Pleurotus ostreatus Amidohydro-rel domain-containing protein (PLEOSDRAFT_1032808)

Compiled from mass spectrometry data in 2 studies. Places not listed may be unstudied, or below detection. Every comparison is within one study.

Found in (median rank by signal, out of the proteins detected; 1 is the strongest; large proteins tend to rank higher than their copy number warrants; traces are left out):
cultured cells  no. 1700 of 3500 (2 studies, 830 to 2700)

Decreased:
xylose only vs glucose only as carbon source [Pleurotus ostreatus mycelium grown in submerged culture]: 3.5x (n=2)
30% glucose/70% xylose vs glucose only as carbon source [Pleurotus ostreatus mycelium grown in submerged culture]: 1.8x (n=2)